Homo sapiens NR2E1 Nuclear receptor subfamily 2 group E member 1

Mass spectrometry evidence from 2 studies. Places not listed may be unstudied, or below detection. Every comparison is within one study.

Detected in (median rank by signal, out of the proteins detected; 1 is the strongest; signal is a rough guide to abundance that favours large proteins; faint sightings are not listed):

  cortical neurons	#1200 of 2200 (1 study)
  neural progenitor cells	#2300 of 4000 (2 studies, 1300 to 3300)
  telencephalic organoids	#3300 of 5900 (1 study)

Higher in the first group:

  cortical neurons differentiated from human induced pluripotent stem cells vs neural progenitor cells differentiated from human induced pluripotent stem cells | neurons vs neural progenitor cells | 1.7x (n=6)
  neural progenitor cells differentiated from human induced pluripotent stem cells vs human induced pluripotent stem cells | neural progenitor cells vs pluripotent stem cells | quantified only in NPC (n=6)